**Serum metabolites and free fatty acids in male mice on a control diet (HILIC negative mode)**

Serum from 14-week-old male mice on a standard purified diet was extracted with cold methanol and analysed by HILIC LC-MS in negative ion mode. The mice were tamoxifen-treated Cre-negative littermates. Negative mode detects organic acids and free fatty acids well but is less sensitive for sugars.

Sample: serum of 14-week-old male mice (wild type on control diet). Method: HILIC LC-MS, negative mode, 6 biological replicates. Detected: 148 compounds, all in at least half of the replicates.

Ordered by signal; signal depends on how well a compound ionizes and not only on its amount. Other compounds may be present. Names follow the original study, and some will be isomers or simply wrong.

FA 18:1; FA 18:2; FA 16:1; Lactic acid or Hydroxypropionic acid; Pyruvic acid; Myristic acid; FA 20:4; Galactose or Glucose; FA 18:3; Taurine; FA 22:6; 2-Hydroxyvaleric acid; Sphingosine d17:1; FA 14:1; FA 20:1; Indoxyl sulfate; FA 20:3.
Cholesterol sulfate; 3-Hydroxy-3-methylglutaric acid; Succinic acid; 3-Methylglutaconic acid; FA 20:2; FA 17:1; FA 22:5; Thiamine pyrophosphate; Glutamine; Allantoin; Ketoleucine; 3-Hydroxybutyric acid; FA 14:2; Alanine; Gulonolactone; 3-Methylindole; Methylsuccinic acid or Glutaric acid.
Uridine; Leucine; Tiglic acid; FA 15:2; Phenylalanine; Valine; FA 16:2; Arachidonoyl glycine; N-Acetylmethionine or 5-Hydroxyindoleacetic acid; Homocysteic acid; Isoleucine; Hydroxypyruvic acid; Creatine; Ribose; 3-Dehydroshikimic acid; Proline; 2-Hydroxycaproic acid.
FA 18:4; Citrulline; Deoxyuridine; Threonine; Indole-3-carboxylic acid; Hydrocinnamic acid; 2-Hydroxyglutaric acid; Uracil; Serine; Cortisol; FA 24:6; 3-Hydroxybenzoic acid; Cholic acid; Glutamic acid; FA 24:5; Indole-3-acetamide; Thymidine.
Glycine; Tauroursodeoxycholic acid; Indolepyruvic acid; Arginine; FA 17:2; Sphingosine; Aconitic acid; Indole-3-propionic acid; 2-Oxoglutaric acid; FA 22:3; Cinnamic acid; Citraconic acid; Lysine; Methionine; Sphingosine 1-phosphate; Pantothenic acid; Capryloylglycine.
Cytidine; FA 24:4; Fucitol; N-Acetylaspartic acid; FA 26:5; Galactonic acid; Adenosine; N-Acetyltryptophan; Aminoadipic acid; Glycerol; Palmitoyl glycine; Cysteine-S-sulfate; Tetrahydrocortisone; 4-Hydroxyproline; Dihydroxybenzoic acid; Hexanoylglycine; Asparagine.
Ornithine; FA 22:2; FA 26:6; Sphingosine 20:1; 2-Oxoadipic acid; Glucosamine; N-Formylmethionine; Tryptophan; FA 19:2; Sucrose; Cystine; Cysteine-glutathione disulfide; Methylhistidine; Indolelactic acid; FA 24:2; Deoxycytidine; N-Oleoyl taurine.
Taurocyamine; 3-Hydroxykynurenine; Ribitol; Pipecolic acid; N-Palmitoyl taurine; N-Linoleoyl taurine; Indoleacetic acid; Ureidopropionic acid; AICAR; Lipoic acid; 5-Keto-gluconic acid; Dihydrobiopterin; FA 26:4; Methionine sulfoxide; FA 24:3; N-Acetylornithine; NMN.
Biotin; Threitol; FA 26:2; Homocitrulline; Ophthalmic acid; N-Acetylneuraminic acid; Carbamoyl phosphate; Guanidoacetic acid; N-Arachidonoyl taurine: detected in 5 of 6; N-Glycolylneuraminic acid: detected in 5 of 6; 2,3-Bisphosphoglyceric acid: detected in 3 of 6; Diaminopimelic acid: detected in 4 of 6.

Circulating free fatty acids dominate, led by oleic, linoleic and palmitoleic acids, with lactate and pyruvate also strong. Indoxyl sulfate is detected; the liver makes it from indole produced by gut bacteria from tryptophan.